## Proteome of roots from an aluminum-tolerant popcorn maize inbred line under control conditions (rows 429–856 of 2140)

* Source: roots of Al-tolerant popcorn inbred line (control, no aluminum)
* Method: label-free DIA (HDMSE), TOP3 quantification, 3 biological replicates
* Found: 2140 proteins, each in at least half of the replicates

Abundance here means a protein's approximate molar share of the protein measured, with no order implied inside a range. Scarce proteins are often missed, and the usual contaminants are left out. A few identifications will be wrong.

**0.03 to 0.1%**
gene	name
A0A1D6PHH8	Peptidase beta subunit
A0A1X7YHV0	Malic enzyme
A0A1X7YIU4	tRNA-synt_1 domain-containing protein
adh1F	Cystathionine beta synthase domain protein1
AO1	Indole-3-acetaldehyde oxidase
AO2	Indole-3-acetaldehyde oxidase
atp8	ATPase subunit 8
B4G0F3	Probable bifunctional methylthioribulose-1-phosphate dehydratase/enolase-phosphatase E1
BIPE3	Luminal-binding protein 3
BX7	TRIBOA-glucoside O-methyltransferase BX7
CAT1	Catalase isozyme 1
GLN5	Glutamine synthetase root isozyme 4
glucA	Beta-1,3-glucanase
gpt	Glucose-6-phosphate/phosphate translocator 2
GRF1	14-3-3-like protein GF14-6
HIR3	Hypersensitive induced reaction3
HSP70	Heat shock 70 kDa protein
KSL4	Dolabradiene synthase KSL4, chloroplastic
LOC100191154	Proteasome subunit alpha type
LOC100191240	Putative aldo-keto reductase 4
LOC100191248	20 kDa chaperonin chloroplastic
LOC100191408	Heat shock 70 kDa protein, mitochondrial
LOC100191453	NADH dehydrogenase [ubiquinone] iron-sulfur protein 1 mitochondrial
LOC100191463	UTP--glucose-1-phosphate uridylyltransferase
LOC100191469	Acyl-coenzyme A oxidase
LOC100191549	Glutamate decarboxylase
LOC100191617	Glycosyltransferase
LOC100191848	Ras-related protein RABD2c
LOC100191942	Malic enzyme
LOC100191947	Proteasome subunit alpha type
LOC100192072	Fasciclin-like arabinogalactan protein 6
LOC100192485	Fumarylacetoacetase
LOC100192522	Chitinase 1
LOC100192586	Mannitol dehydrogenase
LOC100192752	Titan9
LOC100192778	60S ribosomal protein L22-2
LOC100192909	Coatomer subunit alpha
LOC100193148	5'-methylthioadenosine/S-adenosylhomocysteine nucleosidase 2
LOC100193258	60S ribosomal protein L27
LOC100193263	40S ribosomal protein S26
LOC100193477	T-complex protein 1 subunit zeta
LOC100193614	Glutamate dehydrogenase
LOC100193617	Importin beta-like SAD2
LOC100194026	Elongation factor Tu
LOC100194044	40S ribosomal protein S20
LOC100194050	Phosphoenolpyruvate carboxylase family protein
LOC100194057	60S ribosomal protein L21-1
LOC100217040	Isovaleryl-CoA dehydrogenase mitochondrial
LOC100217047	Ras-related protein RABB1a
LOC100272259	Chaperonin CPN60-like 2 mitochondrial
LOC100272352	3-oxo-Delta(45)-steroid 5-beta-reductase
LOC100272402	Proline--tRNA ligase cytoplasmic
LOC100272423	Ras-related protein ARA-3
LOC100272522	Alkaline/neutral invertase CINV2
LOC100272672	Phenolic glucoside malonyltransferase 1
LOC100272801	Trans-cinnamate 4-monooxygenase
LOC100272867	Phosphomannomutase
LOC100272870	Acidic endochitinase
LOC100272900	Malate dehydrogenase
LOC100273082	40S ribosomal protein SA
LOC100273104	Peroxidase
LOC100273118	40S ribosomal protein S3a
LOC100273126	Diaminopimelate decarboxylase 2 chloroplastic
LOC100273204	Putative sarcosine oxidase
LOC100273288	Calreticulin-3
LOC100273401	Germin-like protein
LOC100273435	Diaminopimelate epimerase chloroplastic
LOC100273579	Phenylalanine ammonia-lyase
LOC100273645	60S ribosomal protein L13
LOC100274092	Dolichyl-diphosphooligosaccharide--protein glycosyltransferase 48 kDa subunit
LOC100274106	Argininosuccinate synthase chloroplastic
LOC100274265	Dihydropyrimidine dehydrogenase (NADP(+)) chloroplastic
LOC100274559	26S protease regulatory subunit 6A homolog A
LOC100275940	Nucleic acid-binding OB-fold-like protein
LOC100276245	Peroxidase
LOC100276369	Aspartate aminotransferase
LOC100277419	Protein DJ-1 homolog B
LOC100278440	Thioredoxin superfamily protein
LOC100279149	Alanine aminotransferase10
LOC100279194	Acetyl-coenzyme A synthetase
LOC100279205	Tyrosine aminotransferase
LOC100279462	Calcium-dependent lipid-binding (CaLB domain) family protein
LOC100279567	Flavoprotein wrbA
LOC100279587	Phosphotransferase
LOC100279926	Shepherd-like1
LOC100279930	Succinate dehydrogenase [ubiquinone] flavoprotein subunit, mitochondrial
LOC100279978	Carboxypeptidase
LOC100279996	Beta-D-xylosidase 4
LOC100280237	Ribonuclease
LOC100280324	Succinate dehydrogenase [ubiquinone] flavoprotein subunit, mitochondrial
LOC100280325	GDP-mannose 3,5-epimerase 2 isoform 1
LOC100280404	NADH dehydrogenase [ubiquinone] iron-sulfur protein 1 mitochondrial
LOC100280574	V-type proton ATPase subunit H
LOC100280624	Dihydrolipoyllysine-residue succinyltransferase component of 2-oxoglutarate dehydrogenase complex
LOC100280644	Ribose-phosphate pyrophosphokinase 4
LOC100280657	60S ribosomal protein L4-1
LOC100280981	Pathogenesis-related protein 10
LOC100281303	Glycosyltransferase
LOC100281701	RuBisCO large subunit-binding protein subunit alpha
LOC100281705	MtN19-like protein
LOC100281891	Glycosyltransferase
LOC100282107	Acyl-coenzyme A oxidase 4 peroxisomal
LOC100282124	Peroxidase
LOC100282128	Short chain alcohol dehydrogenase1
LOC100282199	Chorismate synthase
LOC100282254	60S ribosomal protein L13
LOC100282281	Alpha/beta-Hydrolases superfamily protein
LOC100282283	Acetyl-CoA acetyltransferase, cytosolic 1
LOC100282324	S-adenosylmethionine synthase
LOC100282351	60S ribosomal protein L12
LOC100282392	GroES-like zinc-binding alcohol dehydrogenase family protein
LOC100282419	Tryptophan--tRNA ligase cytoplasmic
LOC100282446	Elongation factor 1-gamma 3
LOC100282508	60S ribosomal protein L32
LOC100282529	Dirigent protein
LOC100282651	Wound/stress protein
LOC100282671	T-complex protein 1 subunit epsilon
LOC100282706	Proteasome subunit alpha type
LOC100282728	NAD(P)-linked oxidoreductase superfamily protein
LOC100282748	Aldehyde dehydrogenase family 7 member B4
LOC100282772	40S ribosomal protein S3
LOC100282837	ATP synthase delta chain
LOC100282862	40S ribosomal protein S9
LOC100282887	Peptidyl-prolyl cis-trans isomerase
LOC100283021	Secretory protein
LOC100283064	Acetylglutamate kinase
LOC100283066	Sorbitol dehydrogenase
LOC100283145	Glycine-rich RNA-binding protein RZ1A
LOC100283183	Ribokinase
LOC100283354	Prolyl carboxypeptidase like protein
LOC100283365	HXXXD-type acyl-transferase family protein
LOC100283445	LL-diaminopimelate aminotransferase chloroplastic
LOC100283449	Beta alanine synthase1
LOC100283469	3-hydroxyisobutyryl-CoA hydrolase 1
LOC100283694	NAD(P)-linked oxidoreductase superfamily protein
LOC100283742	Thioredoxin reductase
LOC100283841	Obg-like ATPase 1
LOC100283919	4-hydroxy-4-methyl-2-oxoglutarate aldolase
LOC100283920	3-hydroxyisobutyryl-CoA hydrolase-like protein 5
LOC100283929	Jasmonate-induced protein
LOC100283974	40S ribosomal protein S2
LOC100284027	Carnitine racemase/ catalytic
LOC100284103	Pyruvate dehydrogenase E1 component subunit beta
LOC100284590	Patellin-1
LOC100284598	Malic enzyme
LOC100284680	Germin-like protein
LOC100284721	3-N-debenzoyl-2-deoxytaxol N-benzoyltransferase
LOC100284862	Putative elongation factor 1-gamma 2
LOC100285053	Phenazine biosynthesis PhzC/PhzF protein
LOC100285108	Endoplasmin-like protein
LOC100285172	Eukaryotic peptide chain release factor subunit 1-1
LOC100285226	14-3-3-like protein
LOC100285268	60S ribosomal protein L26-1
LOC100285374	Heat shock 70 kDa protein
LOC100285497	UDP-glucose 6-dehydrogenase
LOC100286151	Caffeoyl-CoA O-methyltransferase 1
LOC100286168	Heat shock 70 kDa protein 6 chloroplastic
LOC100286342	Proteasome subunit beta
LOC100304311	Zn-dependent exopeptidase superfamily protein
LOC100381485	ARP protein (REF)
LOC100381988	Transportin-1
LOC100382060	Vesicle-fusing ATPase
LOC100382182	Pyrophosphate--fructose 6-phosphate 1-phosphotransferase subunit beta
LOC100382290	Tubulin beta chain
LOC100382376	UDP-glycosyltransferase 83A1
LOC100382449	Aldehyde dehydrogenase
LOC100382511	Alkaline/neutral invertase CINV2
LOC100382965	26S proteasome non-ATPase regulatory subunit 1 homolog
LOC100383520	Glycine--tRNA ligase mitochondrial 1
LOC100383565	Alcohol dehydrogenase-like 3
LOC100383599	Dihydrolipoyl dehydrogenase
LOC100383873	Cullin-associated NEDD8-dissociated protein 1
LOC100384159	Coatomer subunit beta
LOC100384514	Dihydroxy-acid dehydratase chloroplastic
LOC100501384	MA3 domain-containing protein
LOC100502178	Fructokinase-1
LOC100502201	60S ribosomal protein L30-2
LOC103625729	DPP6 N-terminal domain-like protein
LOC103627358	Glycerophosphodiester phosphodiesterase GDPDL3
LOC103629163	Putative acetylornithine/succinylornithine aminotransferase family protein
LOC103630050	Aspartic proteinase A1
LOC103630689	Threonine synthase 1 chloroplastic
LOC103631970	Putative carboxylesterase 15
LOC103632841	Mitochondrial phosphate carrier protein 2 mitochondrial
LOC103636651	Trehalose-6-phosphate synthase15
LOC103638381	Formate dehydrogenase, mitochondrial
LOC103640919	Delta(12)-fatty-acid desaturase
LOC103641409	Beta-glucosidase 17
LOC103643902	Exportin-2
LOC103644149	rRNA N-glycosidase
LOC103644157	Aldehyde oxidase4
LOC103646994	Dirigent protein
LOC103647355	Putative leucyl-tRNA synthetase
LOC103651223	Phosphotransferase
LOC103651342	ATP synthase subunit beta
LOC103651357	RING-type E3 ubiquitin transferase
LOC103652531	ABC transporter B family member 9
LOC103652717	Heat shock 70 kDa protein 3
LOC103652813	Pathogenesis-related protein3
LOC103654013	Aspartyl protease AED1
LOC103654920	26S proteasome non-ATPase regulatory subunit 2 homolog
LOC109943986	DUF642 domain-containing protein
LOC110566978	Germin-like protein
LOC541810	Coatomer subunit delta
LOC542144	Mitogen-activated protein kinase
LOC542159	Bifunctional polymyxin resistance arnA protein
LOC542205	DANA2
LOC542412	Porin1
LOC542519	Peptidylprolyl isomerase
LOC542610	Ribosomal protein L26
LOC542641	40S ribosomal protein S24
LOC542690	Hydroxymethylbutenyl diphosphate synthase1
LOC542695	Monosaccharide transporter1
LOC542698	Isocitrate dehydrogenase
LOC542713	Ferredoxin--NADP reductase, chloroplastic
LOC542725	Glycine-rich RNA-binding protein 2
LOC542748	Thioesterase family protein, mRNA
LOC606407	Calcium dependent protein kinase11
MPAO1	Polyamine oxidase 1
ndpk1	Nucleoside diphosphate kinase 1
NIR	Ferredoxin--nitrite reductase, chloroplastic
P19950	Small ribosomal subunit protein uS11z
P49174	Beta-fructofuranosidase, cell wall isozyme
PCNA	Proliferating cell nuclear antigen
PER66	Peroxidase 66
PER70	Peroxidase 70
PPDK1	Pyruvate, phosphate dikinase 1, chloroplastic
RAB2A	Ras-related protein Rab-2-A
RH2	Putative RH2 protein
RPL10	Large ribosomal subunit protein uL16
SAG	Senescence associated protein
THI1-2	Thiamine thiazole synthase 2, chloroplastic
TIF3A1	Eukaryotic translation initiation factor 3 subunit A
YPTM2	GTP-binding protein YPTM2
ZEAMMB73_Zm00001d001943	Beta-fructofuranosidase insoluble isoenzyme CWINV3
ZEAMMB73_Zm00001d002006	Plasma membrane ATPase
ZEAMMB73_Zm00001d002065	Insect resistance3
ZEAMMB73_Zm00001d002246	Polyketide synthesis homolog1
ZEAMMB73_Zm00001d002326	Adenosylmethionine aminotransferase1
ZEAMMB73_Zm00001d002853	Putative beta-D-xylosidase 6
ZEAMMB73_Zm00001d003016	Phenylalanine ammonia-lyase
ZEAMMB73_Zm00001d003265	Topoisomerase-like protein
ZEAMMB73_Zm00001d003457	PLAT domain-containing protein 3
ZEAMMB73_Zm00001d003584	12-oxo-phytodienoic acid reductase5
ZEAMMB73_Zm00001d003712	Abscisic acid stress ripening3
ZEAMMB73_Zm00001d004125	Acetyl-CoA carboxylase2
ZEAMMB73_Zm00001d004172	Putative translation elongation/initiation factor family protein
ZEAMMB73_Zm00001d004349	60S ribosomal protein L35-1
ZEAMMB73_Zm00001d005090	Clathrin heavy chain 2
ZEAMMB73_Zm00001d005276	Polyadenylate-binding protein 2
ZEAMMB73_Zm00001d005498	Guanosine nucleotide diphosphate dissociation inhibitor
ZEAMMB73_Zm00001d006036	Heat shock 70 kDa protein 9 mitochondrial
ZEAMMB73_Zm00001d006085	Proteasome subunit beta type
ZEAMMB73_Zm00001d007038	Proteasome endopeptidase complex
ZEAMMB73_Zm00001d007234	Ascorbate peroxidase2
ZEAMMB73_Zm00001d007422	Aminopeptidase P1
ZEAMMB73_Zm00001d008619	Triose phosphate isomerase3
ZEAMMB73_Zm00001d008727	Phospholipase D2
ZEAMMB73_Zm00001d008993	DUF4378 domain protein
ZEAMMB73_Zm00001d009212	Dihydrolipoyl dehydrogenase
ZEAMMB73_Zm00001d009652	Acidic ribosomal protein P2a-2
ZEAMMB73_Zm00001d009850	Importin subunit alpha
ZEAMMB73_Zm00001d010056	Delta-1-pyrroline-5-carboxylate synthase
ZEAMMB73_Zm00001d010413	ER membrane protein complex subunit 1
ZEAMMB73_Zm00001d010970	Isovaleryl-CoA dehydrogenase mitochondrial
ZEAMMB73_Zm00001d011099	Methionine S-methyltransferase
ZEAMMB73_Zm00001d011610	Glutamate synthase 1
ZEAMMB73_Zm00001d011832	G-type lectin S-receptor-like serine/threonine-protein kinase SD2-5
ZEAMMB73_Zm00001d011854	Villin-2
ZEAMMB73_Zm00001d011886	Putative O-Glycosyl hydrolase superfamily protein
ZEAMMB73_Zm00001d012086	Dolichyl-diphosphooligosaccharide--protein glycosyltransferase subunit 2
ZEAMMB73_Zm00001d012518	2,3-bisphosphoglycerate-independent phosphoglycerate mutase
ZEAMMB73_Zm00001d012754	Pleckstrin homology (PH) domain superfamily protein
ZEAMMB73_Zm00001d012897	Clathrin heavy chain 2
ZEAMMB73_Zm00001d013086	40S ribosomal protein S18
ZEAMMB73_Zm00001d013441	Coatomer subunit alpha-1
ZEAMMB73_Zm00001d014124	Cell division cycle protein 48
ZEAMMB73_Zm00001d014290	Leucine aminopeptidase 2 chloroplastic
ZEAMMB73_Zm00001d014436	26S proteasome non-ATPase regulatory subunit 13 homolog A
ZEAMMB73_Zm00001d014530	Phenolic glucoside malonyltransferase 1
ZEAMMB73_Zm00001d014944	Lactate dehydrogenase1
ZEAMMB73_Zm00001d014969	Ribosomal protein L37
ZEAMMB73_Zm00001d015088	3-isopropylmalate dehydratase large subunit
ZEAMMB73_Zm00001d015259	26S proteasome non-ATPase regulatory subunit 2 homolog
ZEAMMB73_Zm00001d015526	Proteasome subunit beta
ZEAMMB73_Zm00001d015956	NAD(P)-binding Rossmann-fold superfamily protein
ZEAMMB73_Zm00001d016198	Aspartate aminotransferase
ZEAMMB73_Zm00001d016318	Guanosine nucleotide diphosphate dissociation inhibitor
ZEAMMB73_Zm00001d016508	Actin-7
ZEAMMB73_Zm00001d016640	Ribonuclease
ZEAMMB73_Zm00001d017117	26S proteasome non-ATPase regulatory subunit 6-like protein
ZEAMMB73_Zm00001d017239	RAN GTPase-activating protein 2
ZEAMMB73_Zm00001d017258	Succinate-CoA ligase subunit beta
ZEAMMB73_Zm00001d017801	Formate dehydrogenase chloroplastic/mitochondrial
ZEAMMB73_Zm00001d018090	Annexin
ZEAMMB73_Zm00001d018161	Ferredoxin--nitrite reductase chloroplastic
ZEAMMB73_Zm00001d018349	T-complex protein 1 subunit alpha
ZEAMMB73_Zm00001d018423	UDP-glucose:glycoprotein glucosyltransferase
ZEAMMB73_Zm00001d018468	Formaldehyde dehydrogenase homolog1
ZEAMMB73_Zm00001d018535	Brick1
ZEAMMB73_Zm00001d018629	Dirigent protein
ZEAMMB73_Zm00001d018639	Pentatricopeptide repeat-containing protein ELI1 chloroplastic
ZEAMMB73_Zm00001d018936	Putative ribose-5-phosphate isomerase 3 chloroplastic
ZEAMMB73_Zm00001d019106	Coatomer subunit gamma
ZEAMMB73_Zm00001d019283	Calreticulin
ZEAMMB73_Zm00001d019287	Protein transport protein SEC13 homolog B
ZEAMMB73_Zm00001d019312	Dirigent protein
ZEAMMB73_Zm00001d019534	Serine carboxypeptidase-like 19
ZEAMMB73_Zm00001d019565	Aquaporin PIP2-6
ZEAMMB73_Zm00001d020771	Glucose-6-phosphate isomerase
ZEAMMB73_Zm00001d021067	Clathrin heavy chain 2
ZEAMMB73_Zm00001d021421	UTP--glucose-1-phosphate uridylyltransferase
ZEAMMB73_Zm00001d021551	Ras-related protein RABH1b
ZEAMMB73_Zm00001d021615	Cathepsin B-like cysteine proteinase 3
ZEAMMB73_Zm00001d021770	Peroxisomal isocitrate dehydrogenase
ZEAMMB73_Zm00001d021789	SH3 domain-containing protein
ZEAMMB73_Zm00001d021846	Insulin-degrading enzyme-like 1 peroxisomal
ZEAMMB73_Zm00001d021965	Peroxidase
ZEAMMB73_Zm00001d022316	Proteasome endopeptidase complex
ZEAMMB73_Zm00001d022622	3-dehydroquinate synthase chloroplastic
ZEAMMB73_Zm00001d023278	Homoserine dehydrogenase
ZEAMMB73_Zm00001d023516	Salt stress-induced protein
ZEAMMB73_Zm00001d023538	Long chain acyl-CoA synthetase 9 chloroplastic
ZEAMMB73_Zm00001d024000	Beta-glucosidase3
ZEAMMB73_Zm00001d024767	Aspartic proteinase A1
ZEAMMB73_Zm00001d024868	Basic blue protein
ZEAMMB73_Zm00001d024998	Acetyl-coenzyme A carboxylase1
ZEAMMB73_Zm00001d025015	Glucose-6-phosphate 1-dehydrogenase
ZEAMMB73_Zm00001d025100	Translation elongation factor EF1A/initiation factor IF2gamma family protein
ZEAMMB73_Zm00001d025273	Double Clp-N motif-containing P-loop nucleoside triphosphate hydrolase superfamily protein
ZEAMMB73_Zm00001d025402	Peroxidase
ZEAMMB73_Zm00001d026118	Sodium/hydrogen exchanger 2
ZEAMMB73_Zm00001d026265	26S proteasome non-ATPase regulatory subunit 1 homolog
ZEAMMB73_Zm00001d027490	Plasma membrane ATPase
ZEAMMB73_Zm00001d027512	60S ribosomal protein L5-1
ZEAMMB73_Zm00001d027580	Mitochondrial outer membrane protein porin 4
ZEAMMB73_Zm00001d027896	Proteasome subunit alpha type
ZEAMMB73_Zm00001d028183	T-complex protein 1 subunit gamma
ZEAMMB73_Zm00001d028218	Methionine--tRNA ligase cytoplasmic
ZEAMMB73_Zm00001d028396	26S proteasome non-ATPase regulatory subunit 4-like protein
ZEAMMB73_Zm00001d028436	V-type proton ATPase subunit a
ZEAMMB73_Zm00001d028818	Calpain-type cysteine protease DEK1
ZEAMMB73_Zm00001d028952	Alpha-L-arabinofuranosidase 1
ZEAMMB73_Zm00001d028996	Transducin/WD40 repeat-like superfamily protein
ZEAMMB73_Zm00001d029083	Alanine--glyoxylate aminotransferase1
ZEAMMB73_Zm00001d029848	Branched-chain-amino-acid aminotransferase
ZEAMMB73_Zm00001d031267	Aldolase-type TIM barrel family protein
ZEAMMB73_Zm00001d031891	Peptidase M1 family protein
ZEAMMB73_Zm00001d032114	D-3-phosphoglycerate dehydrogenase 2 chloroplastic
ZEAMMB73_Zm00001d032257	Aminoaldehyde dehydrogenase 1b
ZEAMMB73_Zm00001d032282	Aminopeptidase
ZEAMMB73_Zm00001d032330	Pyrophosphate-energized vacuolar membrane proton pump 1
ZEAMMB73_Zm00001d032605	Alpha-galactosidase
ZEAMMB73_Zm00001d033128	60S ribosomal protein L10-3
ZEAMMB73_Zm00001d033552	Plasma membrane ATPase
ZEAMMB73_Zm00001d033591	Heat shock 70 kDa protein 6 chloroplastic
ZEAMMB73_Zm00001d033707	Microsomal glutathione S-transferase 3
ZEAMMB73_Zm00001d033734	Coatomer subunit alpha-1
ZEAMMB73_Zm00001d033775	Putative phosphoribosylformylglycinamidine synthase chloroplastic/mitochondrial
ZEAMMB73_Zm00001d034139	SecY protein transport family protein
ZEAMMB73_Zm00001d034492	Vacuolar protein sorting-associated protein 35
ZEAMMB73_Zm00001d034590	Mitochondrial Rho GTPase 1
ZEAMMB73_Zm00001d034644	Actin depolymerizing factor3
ZEAMMB73_Zm00001d034771	Elongation factor 2
ZEAMMB73_Zm00001d034940	ABC transporter G family member 34
ZEAMMB73_Zm00001d035201	60S acidic ribosomal protein P0
ZEAMMB73_Zm00001d035621	Aspartic proteinase A1
ZEAMMB73_Zm00001d035915	Proteasome subunit beta type
ZEAMMB73_Zm00001d036108	Proteasome subunit beta type-6
ZEAMMB73_Zm00001d036328	2-oxoglutarate dehydrogenase E1 component
ZEAMMB73_Zm00001d036959	Elongation factor gamma1
ZEAMMB73_Zm00001d037288	Putative carboxylesterase 2
ZEAMMB73_Zm00001d037333	Ketose-bisphosphate aldolase class-II family protein
ZEAMMB73_Zm00001d037448	60S ribosomal protein L11
ZEAMMB73_Zm00001d037489	60S ribosomal protein L23a-1
ZEAMMB73_Zm00001d037538	Arginine--tRNA ligase chloroplastic/mitochondrial
ZEAMMB73_Zm00001d037603	60S ribosomal protein L18-3
ZEAMMB73_Zm00001d037606	Importin subunit alpha
ZEAMMB73_Zm00001d037656	Xylanase inhibitor protein 1
ZEAMMB73_Zm00001d037700	Heat shock protein 4
ZEAMMB73_Zm00001d037818	Phosphoribosylaminoimidazole carboxylase family protein / AIR carboxylase family protein
ZEAMMB73_Zm00001d038021	ARM repeat superfamily protein
ZEAMMB73_Zm00001d038085	Protein RETICULATA-RELATED 4 chloroplastic
ZEAMMB73_Zm00001d038163	Pyruvate, phosphate dikinase
ZEAMMB73_Zm00001d039042	14-3-3-like protein GF14 nu
ZEAMMB73_Zm00001d039246	40S ribosomal protein S24
ZEAMMB73_Zm00001d039777	Cell number regulator 8
ZEAMMB73_Zm00001d040257	T-complex protein 1 subunit beta
ZEAMMB73_Zm00001d040274	Importin subunit alpha
ZEAMMB73_Zm00001d040515	Gamma carbonic anhydrase 1 mitochondrial
ZEAMMB73_Zm00001d040603	ATP-citrate synthase beta chain protein 2
ZEAMMB73_Zm00001d041214	Plasma membrane ATPase
ZEAMMB73_Zm00001d041710	Glutathione synthetase
ZEAMMB73_Zm00001d041880	Beta-galactosidase
ZEAMMB73_Zm00001d042367	Selenium-binding protein 3
ZEAMMB73_Zm00001d042398	Dolichyl-diphosphooligosaccharide--protein glycosyltransferase subunit 2
ZEAMMB73_Zm00001d043469	Trehalose-6-phosphate synthase7
ZEAMMB73_Zm00001d044060	ADP,ATP carrier protein
ZEAMMB73_Zm00001d044250	Carbamoyl-phosphate synthase large chain chloroplastic
ZEAMMB73_Zm00001d044271	Protein ROOT HAIR DEFECTIVE 3
ZEAMMB73_Zm00001d045027	3-oxoacyl-[acyl-carrier-protein] synthase I chloroplastic
ZEAMMB73_Zm00001d045042	Sucrose synthase
ZEAMMB73_Zm00001d047477	Nascent polypeptide-associated complex alpha subunit-like protein
ZEAMMB73_Zm00001d047667	Argininosuccinate lyase chloroplastic
ZEAMMB73_Zm00001d047797	UDP-glucuronic acid decarboxylase 5
ZEAMMB73_Zm00001d047910	V-type proton ATPase subunit a
ZEAMMB73_Zm00001d048091	ATP synthase subunit gamma mitochondrial
ZEAMMB73_Zm00001d049049	Pyruvate kinase
ZEAMMB73_Zm00001d049155	Protein transport protein SEC23
ZEAMMB73_Zm00001d049208	Protein transport protein Sec24-like CEF
ZEAMMB73_Zm00001d049351	Thioesterase superfamily protein
ZEAMMB73_Zm00001d049597	External alternative NAD(P)H-ubiquinone oxidoreductase B4 mitochondrial
ZEAMMB73_Zm00001d049683	Putative L-gulonolactone oxidase 6
ZEAMMB73_Zm00001d049826	Nuclear transport factor1
ZEAMMB73_Zm00001d049830	Nascent polypeptide-associated complex subunit alpha-like protein 3
ZEAMMB73_Zm00001d050196	Alpha/beta-Hydrolases superfamily protein
ZEAMMB73_Zm00001d050526	Importin beta-like SAD2
ZEAMMB73_Zm00001d051634	Ribose-phosphate pyrophosphokinase 4
ZEAMMB73_Zm00001d051685	ADP,ATP carrier protein 2, mitochondrial
ZEAMMB73_Zm00001d052022	Plasma membrane ATPase
ZEAMMB73_Zm00001d052308	Clathrin heavy chain
ZEAMMB73_Zm00001d052336	Peroxidase
ZEAMMB73_Zm00001d052493	Aluminum induced protein with YGL and LRDR motifs
ZEAMMB73_Zm00001d053609	Coatomer subunit beta'
ZEAMMB73_Zm00001d053674	Tubulin binding cofactor C domain-containing protein
ZEAMMB73_Zm00001d053790	ATP-dependent DNA helicase
ZEAMMB73_Zm00001d054078	Uncharacterized conserved protein UCP022280
ZmNAS3	Nicotianamine synthase 3